RHTO_04951 – Translation initiation factor eIF-4F, Rhodotorula toruloides

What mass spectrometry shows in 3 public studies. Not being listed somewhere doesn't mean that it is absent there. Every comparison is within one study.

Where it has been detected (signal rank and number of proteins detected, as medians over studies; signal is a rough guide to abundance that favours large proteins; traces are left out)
* cultured cells — #640 of 2800 (3 studies, 420 to 720)

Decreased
* Rhodotorula toruloides cells grown on xylose in batch bioreactors; 120 h stationary phase vs 48 h exponential phase: 1.7-fold (n=3)
* Rhodotorula toruloides cells grown on xylose in batch bioreactors; 168 h late stationary phase vs 48 h exponential phase: 1.7-fold (n=3)